# Biogenic amines and related metabolites in brains of newly emerged honeybee (Apis mellifera) workers

Brains were dissected from worker honeybees on the day they emerged as adults, before their gut microbiota had become established, and pooled across several workers. A targeted LC-MS/MS panel measured the neuromodulators octopamine, tyramine, dopamine and serotonin, together with the tryptophan metabolite kynurenine and the amino acid citrulline.

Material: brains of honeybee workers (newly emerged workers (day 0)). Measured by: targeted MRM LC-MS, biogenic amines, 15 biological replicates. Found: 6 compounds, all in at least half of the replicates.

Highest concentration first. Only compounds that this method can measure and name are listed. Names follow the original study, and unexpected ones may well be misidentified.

- Citrulline
- Kynurenine
- Serotonin
- Dopamine
- Tyramine
- Octopamine

Citrulline, which is not an amine but a co-product of nitric oxide synthesis from arginine, makes up by far the largest share. Kynurenine comes next.